HVO_1299 – cro/C1 family transcription regulator in Haloferax volcanii

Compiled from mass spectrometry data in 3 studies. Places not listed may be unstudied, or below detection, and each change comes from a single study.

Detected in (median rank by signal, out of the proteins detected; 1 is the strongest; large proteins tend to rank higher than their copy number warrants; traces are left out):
• cultured cells: #800 of 2100 (2 studies, 390 to 1200)

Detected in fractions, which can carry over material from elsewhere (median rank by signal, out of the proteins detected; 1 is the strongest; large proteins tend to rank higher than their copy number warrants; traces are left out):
• cultured cells, soluble fraction: #310 of 2200 (1 study)
• cultured cells, membranes: #630 of 2200 (1 study)